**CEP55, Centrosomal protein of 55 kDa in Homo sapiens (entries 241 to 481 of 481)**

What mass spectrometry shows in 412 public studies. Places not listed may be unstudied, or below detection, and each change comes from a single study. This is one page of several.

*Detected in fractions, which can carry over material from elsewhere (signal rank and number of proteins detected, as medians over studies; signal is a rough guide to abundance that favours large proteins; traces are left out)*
ARPE-19 cells, extracellular vesicles; #66 of 1700 (1 study)
Jurkat cells, extracellular vesicles; #120 of 4600 (1 study)
culture medium, virions (Mason-Pfizer monkey virus with Homo sapiens); #23 of 140 (1 study)
LAPC-4 cells, extracellular vesicles; #170 of 5600 (1 study)
HIPEC cells, extracellular vesicles; #130 of 2200 (1 study)
HIPEC cells, extracellular vesicles (Homo sapiens with Human betaherpesvirus 5); #140 of 2300 (1 study)
HEK293T cells, extracellular vesicles; #150 of 2300 (4 studies, 40 to 440)
KE-37 cells, centrosomes; #190 of 3000 (1 study)
HEK293F cells, cytoplasm; #300 of 5700 (1 study)
HEK293F cells, nucleus; #300 of 5100 (1 study)
brain microvascular endothelial cells, extracellular vesicles; #210 of 1500 (1 study)
MOLM-14 cells, extracellular vesicles; #300 of 2800 (1 study)
MDA-MB-231 cells, extracellular vesicles; #260 of 1500 (2 studies, 250 to 260)
PANC-1 cells, extracellular vesicles; #360 of 2500 (1 study)
brain microvascular endothelial cells, extracellular vesicles (Homo sapiens with Escherichia coli); #270 of 1200 (1 study)
endothelial cells, extracellular vesicles; #320 of 1100 (1 study)
H1299 cells, nuclear inclusions; #560 of 3300 (1 study)
fibroblasts, organelles; #820 of 6700 (1 study)
Man-13 embryonic stem cells, culture medium; #500 of 2300 (1 study)
fibroblasts, organelles (Homo sapiens with Murine respirovirus); #960 of 6700 (1 study)
16HBE14o- cells, microvesicles; #770 of 3800 (1 study)
16HBE14o- cells, microvesicles (Homo sapiens with Mycobacteroides abscessus); #900 of 4500 (1 study)
RPE1 cells, chromatin; #1300 of 4600 (1 study)
iPSC-derived cardiac fibroblast matrix, decellularized extracellular matrix; #1500 of 5700 (1 study)
fibroblasts, cytosol; #1800 of 6100 (1 study)
fibroblasts, nucleus; #2000 of 6600 (1 study)

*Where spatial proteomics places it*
cytosol, including cytoskeleton; HCC827 cells, NCI-H322 cells
nucleus (UniProt gives cytoplasm and cytoskeleton); U2OS cells, HEK293 cells

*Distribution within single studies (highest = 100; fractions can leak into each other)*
BT-549 cells 100, HCC1954 cells 68, LCC2 cells 57, HCC1937 cells 52, down to SK-BR-3 cells 35
BT-549 cells 100, MDA-MB-231 cells 80, HCC1937 cells 69, MDA-MB-468 cells 53, down to MDA-MB-453 cells 35
HT-29 cells 100, RKO cells 54, induced pluripotent stem cells 53
ML-2 cells 100, U-937 cells 69, RS4;11 cells 61, MM6 cells 59, down to PLB-985 cells 23
G-361 cells 100, RPMI-7951 cells 51, SK-MEL-3 cells 49, SH-4 cells 45, down to A375 cells 40
COR-L24 cells 100, KYSE-270 cells 14, SU.86.86 cells 13, TT cells 11
RPE1 cells 100, U2OS cells 64, HEK293T cells 60, HCT116 cells 55
HLE cells 100, HLF cells 94, SNU-387 cells 65, PH5CH hepatocytes 56, down to HepG2 cells 2
NCI-H2030 cells 100, NCI-H1975 cells 96, A431 cells 68, Jurkat cells 49, down to K562 cells 20
Panc 10.05 cells 100, PANC-1 cells 63, MIA PaCa-2 cells 48, AsPC-1 cells 28, down to HPAC cells 16
HLE cells 100, HLF cells 93, PH5CM-LTb1 cells 70, SNU-387 cells 64, down to HepG2 cells 2
fractions of HEK293T cells: SEC61b-positive ER membrane vesicles 100, microsomes 43, whole 36
fractions of MDA-MB-231 cells: small extracellular vesicles 100, blebbisomes 51, motile vesicles 28, large extracellular vesicles 22

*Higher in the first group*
primary B cells isolated from human peripheral blood and cultured | EBV infection (4 days) vs uninfected | 7.2× (n=3)
primary B cells isolated from human peripheral blood and cultured | EBV infection (7 days) vs uninfected | 6.8× (n=3)
primary B cells isolated from human peripheral blood and cultured | EBV infection (14 days) vs uninfected | 6× (n=3)
primary B cells isolated from human peripheral blood and cultured | EBV infection (28 days) vs uninfected | 5.3× (n=3)
cultured human cells (FamC set) | Torin plus ATR inhibitor vs Torin alone | 1.4× (n=4)
human HCT116 colorectal cancer cells | BRG1 knockout after 8 months vs early time point | 1.4× (n=2)
urea-soluble insoluble fraction of human HEK293 cells transfected with huntingtin exon 1 constructs | Httex1 72Q vs Httex1 16Q | 2.8× (n=3)
human HEK293T cells | HBO1 overexpression vs empty vector | quantified only in HBO1 overexpression (n=3)
human HEK293T cells | chronic heat stress 39 °C for 4 days vs 37 °C, wild type | 1.5× (n=3)
human HEK293T cells | MG132 vs DMSO in complete medium | 1.5× (n=4)
human HL-60 acute myeloid leukemia cells | venetoclax-azacitidine resistant subline vs parental | 2.1× (n=4)
human hTERT-RPE-1 cells synchronised with palbociclib | 10 h (G2) vs 0 h after release from palbociclib arrest | 2× (n=2)
human hTERT-RPE-1 cells synchronised with palbociclib | 15 h (M/early G1) vs 0 h after release from palbociclib arrest | 3.1× (n=2)
small extracellular vesicles from the supernatant of human iPSC-derived astrocytes | JC polyomavirus infection (day 14) vs mock infection | 2.3× (n=4)
small extracellular vesicles from the supernatant of human iPSC-derived astrocytes | JC polyomavirus infection (day 21) vs mock infection | 6.2× (n=4)
small extracellular vesicles from the supernatant of human iPSC-derived astrocytes | JC polyomavirus infection (day 28) vs mock infection | 3.7× (n=4)
human K029A melanoma cells | chronic BRAF-inhibitor resistant vs parental, both DMSO-treated | 1.5× (n=3)
early-stage non-small cell lung cancer tumours | squamous cell carcinoma vs adenocarcinoma | 1.3× (n=32)
early-stage non-small cell lung cancer tumours | large cell carcinoma vs adenocarcinoma | 1.4× (n=22)
early-stage non-small cell lung cancer tumours | large cell neuroendocrine carcinoma vs adenocarcinoma | 1.6× (n=10)
human MDA-MB-231 breast cancer cells vs human MCF-10A breast epithelial cells | MDA-MB-231 triple-negative breast cancer cells vs non-tumorigenic MCF-10A cells | 11× (n=9)
human high-grade serous ovarian cancer cells | BCL2 inhibitor (72 h) vs DMSO | 2.5× (n=3)
human pancreatic ductal adenocarcinoma cells | sotorasib plus JWJ-01-306 vs sotorasib alone (5 days) | 1.7× (n=3)
human PC3 prostate cancer cells vs human RWPE-1 benign prostate epithelial cells | PC3 prostate cancer cells vs benign RWPE-1 cells, both in MEM | 1.8× (n=3)
human ReNcell neural stem cells differentiated into neurons | day 18 vs day 0 of neuronal induction, 3D culture | 1.5× (n=2)
human induced pluripotent stem cell-derived retinal pigment epithelium monolayers | 48 h after enzymatic dissociation vs undissociated monolayer | 2.6× (n=3)
human RPE1 cells arrested in G1 with palbociclib | palbociclib 6 days vs 2 days | 1.3× (n=3)
human RPE1 cells arrested in G1 with palbociclib | palbociclib alone (enlarged) vs palbociclib plus Torin1 for 6 days | 22× (n=3)
human RPE1 cells arrested in G1 with palbociclib | enlarged cells vs contact-inhibited cells, both in palbociclib for 6 days | 9.5× (n=3)
human SKOV3-IP1 ovarian cancer cells | 500 nM decitabine vs untreated | 2.3× (n=3)

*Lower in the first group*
human 1BR3-hTERT immortalized fibroblasts | 6 Gy irradiation (48 h) vs untreated, in PBRM1 knockout cells | 2.5× (n=2)
human A375 melanoma cells | riboflavin-deficient vs 1 µM riboflavin medium, 144 h | 3.5× (n=5)
BRAF-inhibitor-resistant human A375R melanoma cells selected with PLX4032 | CR-1-31-B (10 nM, 36 h) vs DMSO | quantified only in A375R DMSO (n=4)
human A431 epidermoid carcinoma cells | gefitinib (48 h) vs untreated, both with control siRNA | 1.5× (n=3)
human A431 epidermoid carcinoma cells | gefitinib (48 h) vs untreated, both with BCL6 siRNA | 1.4× (n=3)
human A549 cells | PR8 virus with NS1 F103/M106 infection vs mock | 2.1× (n=6)
human A549 lung adenocarcinoma cells pre-treated with interferon alpha | RTCB knockout vs non-targeting control, both pre-treated with interferon alpha | 1.8× (n=4)
human A549 lung adenocarcinoma cells | bleomycin (60 ug/mL, 72 h) vs DMSO control | quantified only in DMSO control (n=5)
human A549 lung epithelial cells | A. baumannii outer membrane vesicles (100 μg/ml, 3 h) vs PBS | 1.7× (n=5)
human A549 lung adenocarcinoma cells | dexamethasone (1 µM, 48 h) vs untreated | 2.3× (n=4)
human A549 cells | influenza A virus infection (18 h) vs mock | 1.9× (n=3)
human A549 lung epithelial cells carrying an ISG15-promoter Renilla reporter (AIR cells) | IFN-beta deltaS13 10x vs mock | 1.5× (n=3)
human A549-ACE2 cells | SARS-CoV-2 infection (24 h) vs mock | 2.4× (n=4)
human A549-ACE2 cells | tubercidin vs DMSO, SARS-CoV infected | quantified only in SARS-CoV DMSO (n=4)
human A549-ACE2 cells | tubercidin vs DMSO, SARS-CoV-2 infected | quantified only in SARS-CoV-2 DMSO (n=4)
human A549-ACE2 cells | SARS-CoV-2 infection (24 h) vs uninfected | 1.4× (n=2)
differentiated polarized monolayers of human ARPE-19 cells | LPS (24 h) vs untreated | 2.1× (n=3)
human BT-20 breast cancer cells | CD44 siRNA knockdown vs control | 1.4× (n=3)
human Calu-3 lung adenocarcinoma cells | ancestral SARS-CoV-2 (7 days) vs UV-inactivated ancestral virus | 1.3× (n=3)
human Calu-3 lung adenocarcinoma cells | ancestral SARS-CoV-2 (7 days) vs not infected | 1.4× (n=3)
human Calu-3 lung adenocarcinoma cells | alpha variant SARS-CoV-2 (7 days) vs not infected | 1.4× (n=3)
10-week cortical organoids differentiated from human induced pluripotent stem cells vs human induced pluripotent stem cells (UCLiOO017-A-1 line) | cortical organoids (IDMA medium) vs undifferentiated iPSCs | quantified only in iPSC (n=3)
cultured human cells (FamB set) | Torin vs DMSO | 1.3× (n=4)
cultured human cells | FBL knockdown vs scrambled control, 96 h | 1.4× (n=3)
human cultured cells | cysteine vs untreated | 1.7× (n=3)
human DLD-1 colorectal cancer cells | WEHI-092 (10 µM, 6 h) vs DMSO | 2.5× (n=5)
human DLD-1 colorectal adenocarcinoma cells | WEHI-092 (6 h) vs DMSO | 2.5× (n=5)
human DU145 prostate cancer cells | GC7 vs untreated | 1.9× (n=3)
embryoid bodies differentiated from human HS980 embryonic stem cells vs human HS980 embryonic stem cells | embryoid body differentiation vs undifferentiated stem cells | 1.3× (n=3)
human GSC456 glioblastoma stem cells | YRDC knockdown vs control knockdown, both in high threonine medium | 2.1× (n=4)
human HCC827 lung adenocarcinoma cells | gefitinib-resistant HCC827/GR vs parental HCC827 | 2.5× (n=3)
human HCT116 cells with auxin-inducible degron-tagged UPF1 | auxin-induced UPF1 depletion (24 h) vs DMSO | 1.8× (n=4)
human HEK293 cells | BI03058451 (1 µM, 24 h) vs DMSO | 1.7× (n=3)
human HEK293 cells | cycloheximide (100 µg/ml, 24 h) vs DMSO | 1.5× (n=3)
human HEK293 cells | CC-885 (1 µM, 24 h) vs DMSO | 1.7× (n=3)
human HFFF-TERT telomerase-immortalised foreskin fibroblasts | MVA infection (18 h) vs mock-infected | 1.5× (n=2)
human HFFF-TERT telomerase-immortalised foreskin fibroblasts | MVA infection with cytosine arabinoside (18 h) vs mock-infected | 1.7× (n=2)
human HMC3 microglial cells | narciclasine (24 h) vs DMSO | 2.3× (n=3)
human Hs578T breast cancer cells | CD44 siRNA knockdown vs control | 1.9× (n=3)
human HT29 colorectal cancer cells | PHD2 and GSTP1 double knockout vs control | 2.6× (n=3)
human hTERT RPE-1 retinal pigment epithelial cells | ionizing radiation-induced senescence vs proliferating cells | 8.5× (n=4)
human Huh7 cells | 10 µM DUBTAC A1 (48 h) vs DMSO | 2× (n=3)
NP-40-insoluble fraction of human IMR90 lung fibroblasts | replicative senescent vs proliferative | 1.8× (n=4)
NP-40-insoluble fraction of human IMR90 lung fibroblasts | replicative senescent vs proliferative, both ATP-supplemented | 1.9× (n=4)
NP-40-soluble fraction of human IMR90 lung fibroblasts | replicative senescent vs proliferative, both ATP-supplemented | 10× (n=4)
total lysate of human IMR90 lung fibroblasts | replicative senescent vs proliferative | 1.7× (n=4)
proliferative early-passage human IMR90 lung fibroblasts | Inflachromene (5 days) vs untreated | quantified only in untreated (n=3)
proliferative early-passage human IMR90 lung fibroblasts | DMAG-17 (3 days) vs untreated | 1.8× (n=3)
proliferative early-passage human IMR90 lung fibroblasts | serum starvation (0.01% FBS, 1 day) vs complete medium | 5.5× (n=3)
human IMR90 lung fibroblasts | replicative senescence vs proliferative cells | 1.6× (n=4)
H9 human embryonic stem cells differentiating into induced neurons by NGN2 induction | day 4 vs day 0 of neuronal differentiation | 2.4× (n=2)
H9 human embryonic stem cells differentiating into induced neurons by NGN2 induction | day 6 vs day 0 of neuronal differentiation | 2× (n=2)
H9 human embryonic stem cells differentiating into induced neurons by NGN2 induction | day 8 vs day 0 of neuronal differentiation | 3.3× (n=2)
H9 human embryonic stem cells differentiating into induced neurons by NGN2 induction | day 10 vs day 0 of neuronal differentiation | 3× (n=2)
H9 human embryonic stem cells differentiating into induced neurons by NGN2 induction | day 12 vs day 0 of neuronal differentiation | 3.1× (n=2)
human iPSC-derived cells carrying doxycycline-inducible NGN2, cultured feeder-free | day 7 of neuronal induction vs undifferentiated iPSCs | quantified only in iPSC (n=3)
human iPSC-derived cells carrying doxycycline-inducible NGN2, cultured feeder-free | day 14 of neuronal induction vs undifferentiated iPSCs | quantified only in iPSC (n=3)
human induced pluripotent stem cells 201B7 vs human dermal fibroblasts HDF1388 in culture | iPSC 201B7 vs parental dermal fibroblasts | 1.9× (n=3)
human iPSC-derived cardiomyocytes | day 60 vs day 5 of maturation, wild type | quantified only in WT day 5 (n=3)
human iPSC-derived cardiomyocytes | day 60 vs day 5 of maturation, cTnC D65A mutant | 5.3× (n=3)
human induced pluripotent stem cells differentiated into keratinocytes in culture | day 17 of differentiation vs day 0 | 2.4× (n=5)
human KOLF2.1J iPSCs differentiated into neurons in culture | day 10 of neuronal differentiation vs undifferentiated iPSCs | 2.5× (n=5)
human Ff-I01 iPSCs differentiated into hepatocyte-like cells in 2D culture | day 7 of differentiation vs day 0 iPSCs | 1.8× (n=3)
human Ff-I01 iPSCs differentiated into hepatocyte-like cells in 2D culture | day 9 of differentiation vs day 0 iPSCs | 2.2× (n=3)
human JeKo-1 mantle cell lymphoma cells with CRISPR activation | CTL019 CAR-T cells (3 days) vs no CAR-T cells, non-targeting control | 2.9× (n=3)
human K029A melanoma cells | pitavastatin (24 h) vs DMSO, in BRAF-inhibitor resistant cells | 1.4× (n=3)
immortalized human KM155C25 skeletal muscle satellite cells | differentiation day 1 (24 h) vs proliferating myoblasts (day -1) | 1.8× (n=3)
immortalized human KM155C25 skeletal muscle satellite cells | differentiation day 2 (48 h) vs proliferating myoblasts (day -1) | 2.9× (n=3)
immortalized human KM155C25 skeletal muscle satellite cells | differentiation day 3 (72 h) vs proliferating myoblasts (day -1) | 3.2× (n=3)
immortalized human KM155C25 skeletal muscle satellite cells | differentiation day 4 (96 h) vs proliferating myoblasts (day -1) | 3.1× (n=3)
human LNCaP prostate cancer cells vs human RWPE-1 benign prostate epithelial cells | LNCaP prostate cancer cells vs benign RWPE-1 cells, both in MEM | 1.9× (n=3)
human LNCaP cells grown in charcoal-stripped serum medium | 10 nM R1881 vs ethanol vehicle | quantified only in vehicle (n=3)
human LNCaP cells | compound T (48 h) vs DMSO | 3.7× (n=3)
human MCF-7 breast cancer cells | FGF4 (24 h) vs control | 1.6× (n=3)
human MCF7 breast cancer cells | STARD7 shRNA knockdown vs control shRNA | 2.7× (n=3)
human MCF7 breast cancer cells | tamoxifen-resistant (TAMR) vs parental, both serum-starved and unstimulated | 2.4× (n=3)
human MCF7 breast cancer cells | tamoxifen-resistant (TAMR) cells with 4-hydroxytamoxifen vs parental cells in normal medium | 1.9× (n=3)
human MDA-MB-231 breast cancer cells | CD44 siRNA knockdown vs control | 2× (n=3)
human MDA-MB-231 breast cancer cells | palbociclib (7 days) vs DMSO, in serum-containing medium | 1.5× (n=2)
human MDA-MB-231 breast cancer cells | palbociclib (7 days) vs DMSO, serum-free medium for the last 24 h | 1.7× (n=3)
serum-free culture medium of human MDA-MB-231 breast cancer cells | palbociclib (7 days) vs DMSO | 1.6× (n=3)
human MDA-MB-231 breast cancer cells | WEHI-092 (10 µM, 24 h) vs DMSO | 2.7× (n=5)
human MDA-MB-231 breast cancer cells | FT709 (10 µM, 24 h) vs DMSO | 2.3× (n=4)
human MDA-MB-231 breast cancer cells | WEHI-092 (10 µM, 24 h) vs DMSO | 2.2× (n=4)
human MDA-MB-231 breast cancer cells | WEHI-092 (6 h) vs DMSO | 2.5× (n=5)
human MDA-MB-231 breast cancer cells | WEHI-092 (24 h) vs DMSO | 2.7× (n=5)
human MDA-MB-231 breast cancer cells | wild-type CXCR4 overexpression vs control | 1.5× (n=3)
Mel-167 circulating melanoma tumor cell line with doxycycline-inducible CTTN shRNA | doxycycline-induced CTTN knockdown vs uninduced | 3.4× (n=3)
human MIA PaCa-2 pancreatic cancer cells | JPH203 vs untreated | 1.7× (n=3)
human MM.1S multiple myeloma cells | palbociclib (24 h) vs DMSO | 1.6× (n=2)
human MM.1S multiple myeloma cells | YKL-06-102 (24 h) vs DMSO | 1.4× (n=2)
human MM.1S multiple myeloma cells | E14 (1 µM, 18 h) vs DMSO | 1.9× (n=4)
human MOLM-14 acute myeloid leukemia cells | 100 nM crenolanib vs DMSO control | 1.5× (n=3)
human MOLM-14 acute myeloid leukemia cells | crenolanib plus HPI-1 combination vs DMSO control | 1.7× (n=3)
extracellular vesicles secreted by human MOLM-14 acute myeloid leukemia cells | 100 nM crenolanib vs DMSO control | 2.2× (n=3)
extracellular vesicles secreted by human MOLM-14 acute myeloid leukemia cells | 10 nM crenolanib plus 50 nM HPI-1 vs DMSO control | 1.8× (n=3)
human NB1 neuroblastoma cells | ALKAL2 with lorlatinib vs ALKAL2 alone, 24 h | 1.5× (n=2)
human NCI-H1944 lung adenocarcinoma cells | IFN-γ (24 h) vs no IFN-γ, both with PTP4A1 siRNA | 1.4× (n=3)
human NCI-H1944 lung adenocarcinoma cells | IFN-γ (48 h) vs no IFN-γ, both with PTP4A1 siRNA | 1.5× (n=3)
human NCI-H2030 lung cancer cells | CDS2 knockout vs control sgRNA | 1.6× (n=4)
human OE33 oesophageal adenocarcinoma cells | radioresistant OE33R vs parental radiosensitive OE33P | 1.6× (n=4)
human OMM2.5 uveal melanoma cells expressing Cas9 with a doxycycline-inducible CDS2 sgRNA | doxycycline-induced CDS2 knockout vs DMSO vehicle | 2.3× (n=3)
human OVCAR8 ovarian cancer cells | LDN-57444 (10 µM, 48 h) vs DMSO control | quantified only in DMSO control (n=4)
human PANC-1 pancreatic cancer cells | RMC-7977 (24 h) vs DMSO | 1.5× (n=3)
human pancreatic ductal adenocarcinoma cells | sotorasib (5 days) vs DMSO | 1.6× (n=3)
human PaTu-8902 pancreatic cancer cells | 5 uM brequinar (24 h) vs DMSO | 1.5× (n=3)
human PaTu-8902 pancreatic cancer cells | 5 uM brequinar (7 days) vs DMSO | 1.8× (n=3)
human PC3 cells | compound T (48 h) vs DMSO | 3× (n=3)
human ReNcell neural stem cells differentiated into neurons | day 3 vs day 0 of neuronal induction, 2D culture | 6.1× (n=2)
human ReNcell neural stem cells differentiated into neurons | day 8 vs day 0 of neuronal induction, 2D culture | 5.9× (n=2)
human ReNcell neural stem cells differentiated into neurons | day 18 vs day 0 of neuronal induction, 2D culture | 3.7× (n=2)
patient-derived SU-DIPGXIII diffuse midline glioma cells | FB23-2 (8 µM, 24 h) vs DMSO | quantified only in DMSO control (n=3)
human SW1222 colorectal cancer cells | hypoxia vs normoxia, both at pH 6.4 | 2.1× (n=3)
human SW1222 colorectal cancer cells | acidic pH 6.4 vs pH 7.4, both in hypoxia | 1.6× (n=3)
human SW620 colorectal adenocarcinoma cells | Pladienolide B (1.5 nM, 48 h) vs untreated | 1.7× (n=3)
in vitro stimulated primary human T cells | chronic vs acute stimulation at day 8 | 3× (n=3)
human THP-1 cells | Semliki Forest virus infection vs mock | 2.4× (n=4)
human U937 promonocytic cells | DON plus prostratin vs untreated | 1.4× (n=3)

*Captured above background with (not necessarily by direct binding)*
synthetic peptide pull-downs from human A375 melanoma cell lysate | RUNX1 Ser276 peptide pull-down vs beads only | quantified only in Ser276 peptide (n=3)
streptavidin pull-downs of biotinylated proteins from human HEK293 Flp-In T-REx cells carrying BirA*-FLAG-HDLBP | BirA*-FLAG-HDLBP induced (doxycycline) vs uninduced, both with biotin | quantified only in HDLBP BioID (n=2)
pull-downs from the cytoplasmic fraction of DSP-crosslinked human HEK293-F cells | anti-CCT3 IP vs mock IgG IP, cytoplasmic fraction | quantified only in cytoplasm CCT3 (n=4)
pull-downs from the nuclear fraction of DSP-crosslinked human HEK293-F cells | anti-CCT3 IP vs mock IgG IP, nuclear fraction | quantified only in nucleus CCT3 (n=4)
anti-FLAG pull-downs from human HEK293T cells | FLAG-SCRIB pull-down vs control pull-down | quantified only in SCRIB bait (n=9)
streptavidin pull-downs from human HEK293T cells transiently expressing BirA* fusion proteins | BirA*-PHF21A pull-down vs BirA*-NLS | 3.4× (n=3)
human 293T cells | organic solvent extraction of cross-linked nucleic acid-protein complexes vs total cell lysate | 4.7× (n=3)
streptavidin pull-downs from human HEK293T (Flp-In T-REx 293) cells with tetracycline-induced expression of the biotin ligase BirA*, grown with biotin | PSMC2-BirA* pull-down vs BirA* alone | 5× (n=4)
streptavidin pull-downs of biotinylated proteins from human HEK293T cells | APEX2-HspB2 with equimolar HspB3 vs APEX2-NLS control | 2.6× (n=2)
streptavidin pull-downs of biotinylated proteins from human HEK293T cells expressing BioID-Myc constructs | BioID-Myc-EYA4 pull-down vs BioID-Myc alone | 3.5× (n=4)
streptavidin pull-downs of biotinylated proteins from human HEK-293T cells transduced with lentiviral constructs | TurboID::SQSTM1 pull-down vs TurboID alone | 3.2× (n=4)
anti-GFP pull-downs from human HEK293T cells transfected with GFP constructs | BBS6-GFP pull-down vs GFP alone | quantified only in BBS6 bait (n=4)
streptavidin pull-downs from human HLF hepatocellular carcinoma cells expressing doxycycline-induced BirA-tagged proteins | BirA-alpha-catenin pull-down vs BirA empty vector | 4.5× (n=3)
GFP-Trap pull-downs from human RPE1 WDR34 knockout cells stably expressing GFP-tagged proteins | GFP-WDR34 wild type pull-down vs GFP alone | 2× (n=2)
streptavidin pull-downs of biotinylated proteins from human RPE1 cells stably expressing mCherry-p62 | miniTurbo-mCherry-p62 proximity labelling vs mCherry-p62 without miniTurbo | 2.4× (n=4)
streptavidin pull-downs of biotin-phenol-labeled proteins from human UW228 medulloblastoma cells expressing FRS2 fusions | FRS2-APEX2 pull-down vs FRS2-mNeonGreen no-APEX control, in serum-free medium | 2.6× (n=3)

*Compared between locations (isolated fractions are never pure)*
Homo sapiens | foreskin fibroblasts vs HS980 embryonic stem cells | 1.4× lower (n=3)
Homo sapiens | immortalized HCMEC/D3 cells vs primary HBMVEC | 2.1× higher (n=3)
Homo sapiens | HepG2 cells vs PH5CH hepatocytes | 23× lower (n=3)
Homo sapiens | HT-29 cells vs iPSCs | 1.9× higher (n=3)
extracellular vesicles from conditioned medium of human Jurkat cells | 30,000 g pellet vs 10,000 g pellet | 2.2× lower (n=3)
extracellular vesicles from conditioned medium of human Jurkat cells | 100,000 g pellet vs 10,000 g pellet | 1.7× lower (n=3)
Homo sapiens | KURAMOCHI vs OVSAHO cells | 2.3× lower (n=6)
extracellular vesicles from human MDA-MB-231 breast cancer cells | MoVes vs small EVs | 3.3× lower (n=3)
human SW480 colorectal cancer cells | small membrane-bound remnants vs cell lysate | quantified only in SW480 sMB-R (n=3)
human SW620 colorectal cancer cells | small membrane-bound remnants vs cell lysate | quantified only in SW620 sMB-R (n=3)

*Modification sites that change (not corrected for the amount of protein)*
S21 phosphorylation (Q53EZ4): human OVCAR-8 ovarian cancer cells | brigatinib (2.5 µM, 24 h) vs untreated | 3.6× lower (n=3)
S215 phosphorylation (Q53EZ4): human retinal pigment epithelial cells | okadaic acid vs untreated | 1.9× higher (n=3)
S225 phosphorylation (Q53EZ4): human pancreatic ductal adenocarcinoma cells | copanlisib plus subasumstat (24 h) vs vehicle control (24 h) | 1.8× higher (n=3)
S40 phosphorylation (Q53EZ4): human cardiac myocytes (HCM) in culture | 10% serum (10 min) vs untreated | 10× lower (n=4)
S425 phosphorylation (Q53EZ4): human Jurkat T cells | activation for 15 min vs unstimulated | 2× higher (n=3)
S425 phosphorylation (Q53EZ4): human Jurkat T cells | activation for 6 h vs unstimulated | 3.9× higher (n=3)
S425 phosphorylation (Q53EZ4): human Jurkat T cells | activation for 18 h vs unstimulated | 2.5× higher (n=3)
S425 phosphorylation (Q53EZ4): human SW-480 colorectal adenocarcinoma cells | LB-100 (4 µM, 12 h) vs untreated | 1.8× higher (n=4)
S428 phosphorylation (Q53EZ4): human BL-2 Burkitt lymphoma cells | 30 min anti-IgM stimulation vs unstimulated, both with DMSO solvent | 2.3× higher (n=2)
S428 phosphorylation (Q53EZ4): human cardiac myocytes (HCM) in culture | 10% serum (10 min) vs untreated | 1.9× higher (n=4)
S428 phosphorylation (Q53EZ4): human DLD-1 cells | 10% serum (10 min) vs untreated | 2.5× higher (n=4)
S428 phosphorylation (Q53EZ4): human NCI-H358 lung cancer cells | MRTX1257 (24 h) vs DMSO | 1.8× lower (n=4)
S428 phosphorylation (Q53EZ4): human HaCaT cells | 10% serum (10 min) vs untreated | 2× higher (n=4)
S428 phosphorylation (Q53EZ4): human Jurkat T cells | activation for 6 h vs unstimulated | 7.5× higher (n=3)
S428 phosphorylation (Q53EZ4): human Jurkat T cells | activation for 18 h vs unstimulated | 7.2× higher (n=3)
S428 phosphorylation (Q53EZ4): human MCF-7 breast cancer cells | FGF4 (1 h) vs untreated | 4.3× higher (n=3)
S428 phosphorylation (Q53EZ4): human RPE-1 retinal pigment epithelial cells | kinase-dead DYRK1A(K188R)-SFB vs wild-type DYRK1A-SFB overexpression | 3.6× higher (n=4)
S436 phosphorylation (Q53EZ4): human cardiac myocytes (HCM) in culture | 10% serum (10 min) vs untreated | 13× lower (n=4)
S436 phosphorylation (Q53EZ4): human Jurkat T cells | activation for 18 h vs unstimulated | 3.8× higher (n=3)
S436 phosphorylation (Q53EZ4): human OVCAR5 ovarian cancer cells | cisplatin for 24 h vs untreated, V5-CT45 cells | 1.5× higher (n=4)
S436 phosphorylation (Q53EZ4): human retinal pigment epithelial cells | okadaic acid vs untreated | 2× higher (n=3)
S436 phosphorylation (Q53EZ4): human RPE1 epithelial cells | DYRK1B-SFB overexpression (doxycycline, 36 h) vs DYRK1B control line | 4.2× lower (n=2)
S436 phosphorylation (Q53EZ4): human U251 glioblastoma cells | 10 µM ALGERNON (72 h) vs untreated | 2× higher (n=4)
T26 phosphorylation (Q53EZ4): human BL-2 Burkitt lymphoma cells | 30 min anti-IgM stimulation vs unstimulated, both with DMSO solvent | 2.1× higher (n=2)
T430 phosphorylation (Q53EZ4): human BL-2 Burkitt lymphoma cells | 30 min anti-IgM stimulation vs unstimulated, both with DMSO solvent | 2.1× higher (n=2)
Y284 phosphotyrosine (Q53EZ4): human TMD8 lymphoma cells expressing BTK | BTK L528W vs wild-type BTK, both DMSO-treated | 1.4× lower (n=2)